## tolB_2 – Protein TolB, Zea mays [A0A3L6E552]

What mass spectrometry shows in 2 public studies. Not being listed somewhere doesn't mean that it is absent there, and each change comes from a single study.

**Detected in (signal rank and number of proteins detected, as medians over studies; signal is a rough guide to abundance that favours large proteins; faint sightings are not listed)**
• root | rank 1500 of 5200 (1 study)

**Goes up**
• callus induced from immature embryo (one month) vs immature embryo — callus induced in culture from immature zygotic embryos of maize Tuxpeño VS-535 vs immature zygotic embryos of maize Tuxpeño VS-535 — quantified only in Callus from immature (n=3)
• callus induced from mature embryo (one month) vs mature embryo — callus induced in culture from mature zygotic embryos of maize Tuxpeño VS-535 vs mature zygotic embryos of maize Tuxpeño VS-535 — quantified only in Callus from mature (n=3)